## Homo sapiens KLK1 (Kallikrein-1) [P06870]

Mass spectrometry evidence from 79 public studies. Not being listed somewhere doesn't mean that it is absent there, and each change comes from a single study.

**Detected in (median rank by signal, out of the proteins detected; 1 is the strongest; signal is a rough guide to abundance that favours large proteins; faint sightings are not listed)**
• municipal wastewater influent (microbial community with Homo sapiens); rank 89 of 9000 (1 study)
• stool; rank 23 of 370 (1 study)
• urine; rank 60 of 810 (16 studies, middle half 16 to 92)
• saliva; rank 53 of 520 (17 studies, middle half 44 to 94)
• exocrine pancreas; rank 180 of 5800 (2 studies, 170 to 200)
• sputum; rank 160 of 1400 (4 studies, 80 to 610)
• stool microbiome (microbial community with Homo sapiens); rank 170 of 720 (1 study)
• colon goblet cells; rank 680 of 6800 (1 study)
• pancreas; rank 530 of 3600 (6 studies, 240 to 2500)
• feces (microbial community with Homo sapiens); rank 120 of 180 (3 studies, 62 to 140)
• feces; rank 230 of 610 (1 study)
• saliva (microbial community with Homo sapiens); rank 340 of 1200 (2 studies, 110 to 570)
• exocrine pancreas parenchyma; rank 890 of 5900 (1 study)
• bronchoalveolar lavage fluid; rank 610 of 1900 (2 studies, 17 to 1200)
• gut microbiome (microbial community with Homo sapiens); rank 420 of 790 (1 study)
• pancreatic islets; rank 1400 of 4700 (3 studies, 1300 to 1800)
• pancreatic stroma; rank 2000 of 5300 (1 study)
• colon mucosa; rank 1900 of 3700 (4 studies, 1200 to 2300)
• pancreatic tumor; rank 2900 of 8200 (2 studies, 1900 to 3900)
• colorectal tumor; rank 4300 of 10000 (1 study)
• colon organoids; rank 4300 of 7500 (1 study)

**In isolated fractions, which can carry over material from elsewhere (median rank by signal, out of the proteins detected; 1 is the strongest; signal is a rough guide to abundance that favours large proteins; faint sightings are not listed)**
• wastewater, soluble fraction (Homo sapiens with Sus scrofa with Gallus gallus with Bos taurus with Rattus norvegicus with Mus musculus); rank 38 of 620 (1 study)
• colorectal cancer organoids, culture medium; rank 110 of 3700 (1 study)
• dental calculus, insoluble fraction (microbial community with Homo sapiens); rank 41 of 290 (1 study)
• LS1034 cells, culture medium; rank 420 of 5700 (1 study)
• urine, extracellular vesicles; rank 260 of 2200 (4 studies, 10 to 540)
• saliva, extracellular vesicles; rank 150 of 660 (1 study)
• SW480 cells, culture medium; rank 670 of 5100 (1 study)

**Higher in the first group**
• goblet cells vs stem cells — goblet cells of human colon organoids grown in vitro vs stem cells of human colon organoids grown in vitro — 3.5-fold (n=3)
• 0.45 um filtration vs non-processed — stimulated whole saliva pooled from healthy adult volunteers — 2.2-fold (n=3)
• pasteurization (65 C, 30 min) vs non-processed — stimulated whole saliva pooled from healthy adult volunteers — 2.4-fold (n=3)
• 6 months after non-surgical periodontal treatment vs before treatment — saliva of adults with stage III grade C periodontitis — 3.1-fold (n=10)
• ELX/TEZ/IVA treatment vs baseline before treatment — sputum of people with cystic fibrosis — 3-fold (n=23)

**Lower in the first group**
• colorectal cancer tumor vs adjacent normal tissue — colon tissue from colorectal cancer patients — 2.4-fold (n=45)
• neoplastic parenchyma vs histologically healthy acinar parenchyma — microdissected parenchymal regions of pancreas from pancreatic ductal adenocarcinoma patients — 12-fold (n=9)
• acinar cell carcinoma vs normal — formalin-fixed paraffin-embedded pancreas tissue from people — 13-fold (n=9)
• pancreatoblastoma vs normal — formalin-fixed paraffin-embedded pancreas tissue from people — quantified only in normal (n=9)
• pancreatic ductal adenocarcinoma vs normal — formalin-fixed paraffin-embedded pancreas tissue from people — quantified only in normal (n=9)
• salivary duct carcinoma vs non-tumoral tissue — FFPE salivary gland tissue from patients — 35-fold (n=3)
• CKD stage 3 vs healthy controls — urine of adult people — 4.9-fold (n=6)
• CKD stage 5 vs healthy controls — urine of adult people — 130-fold (n=6)
• CKD stage 5 vs CKD stage 1 — urine of adult people — 84-fold (n=9)
• Crohn's disease vs healthy controls — urine of human adults — 1.6-fold (n=50)
• recipients 4 weeks after transplantation vs donors before transplantation — urine of people in living kidney transplantation — 2.8-fold (n=23)

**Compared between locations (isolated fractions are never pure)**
• supermeres vs extracellular vesicle pellet, 3D culture — conditioned medium of human DiFi colorectal cancer cells — quantified only in Supermere 3D (n=3)
• ductal organoids vs exocrine tissue — Homo sapiens — quantified only in Exocrine tissue (n=2)
• islets vs exocrine tissue, non-pregnant — Homo sapiens — 9.9-fold lower (n=6)